Caenorhabditis elegans eif-2beta (Eukaryotic translation initiation factor 2 subunit 2) [Q21230]

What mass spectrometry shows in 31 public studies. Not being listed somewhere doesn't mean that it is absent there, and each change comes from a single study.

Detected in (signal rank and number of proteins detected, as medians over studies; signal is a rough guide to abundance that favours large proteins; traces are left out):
• L4 larva — rank 750 of 6000 (1 study)
• whole body — rank 710 of 4900 (10 studies, middle half 680 to 810)
• embryo — rank 530 of 1900 (1 study)
• whole animal — rank 900 of 4700 (4 studies, 720 to 1300)
• gravid adult — rank 780 of 3400 (1 study)
• gonad — rank 690 of 2500 (1 study)
• dauer larva — rank 830 of 3100 (1 study)
• whole organism — rank 1000 of 4100 (6 studies, 590 to 1300)
• germline — rank 420 of 720 (1 study)
• larva — rank 910 of 3300 (1 study)
• young adult — rank 1300 of 5200 (2 studies, 970 to 1600)
• adult worm — rank 920 of 2100 (1 study)
• intestine — rank 940 of 2100 (1 study)
• whole worm — rank 870 of 1400 (1 study)

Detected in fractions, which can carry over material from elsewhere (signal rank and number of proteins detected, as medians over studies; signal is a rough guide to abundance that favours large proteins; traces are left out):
• L4 larva, mitochondria — rank 520 of 5900 (1 study)
• whole animal, polysomes — rank 510 of 2900 (1 study)
• whole-animal lysate, soluble fraction — rank 1100 of 4000 (1 study)

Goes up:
• added Sip1 vs no added chaperone, in insoluble fraction of lysate from non-synchronized hsp-17 deletion Caenorhabditis elegans heated at 37 °C: 2.2x (n=4)

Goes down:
• daf-2(e1370) vs wild type, both at day 15 of adulthood, in whole adult C. elegans worms: 1.5x (n=4)

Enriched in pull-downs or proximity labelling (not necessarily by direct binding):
• UV-crosslinked vs non-crosslinked oligo(dT) capture, wild type, in oligo(dT) pull-downs from young adult wild-type Caenorhabditis elegans worms: quantified only in WT crosslinked (n=2)

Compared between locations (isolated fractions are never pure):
• gonad vs intestine, single-worm tissue, in Caenorhabditis elegans: 1.6x higher (n=6)
• gonad vs intestine, in Caenorhabditis elegans: 2.1x higher (n=3)